## VPS75, Vacuolar protein sorting-associated protein 75, Saccharomyces cerevisiae

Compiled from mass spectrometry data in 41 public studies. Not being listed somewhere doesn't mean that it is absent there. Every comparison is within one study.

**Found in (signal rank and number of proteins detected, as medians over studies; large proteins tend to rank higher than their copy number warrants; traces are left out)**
- cultured cells  #1900 of 3600 (39 studies, middle half 1400 to 2200)

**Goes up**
- desiccated and rehydrated soluble fraction vs total lysate — clarified lysate of Saccharomyces cerevisiae BY4742 cells from log-phase culture — 2× (n=3)

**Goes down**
- tunicamycin (4 h) vs untreated — wild-type Saccharomyces cerevisiae cells grown in SCD medium — 2× (n=4)

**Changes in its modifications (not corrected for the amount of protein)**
- S3 phosphorylation (P53853): starvation vs exponential growth — Saccharomyces cerevisiae BY4741 cells — 2.1× lower (n=2)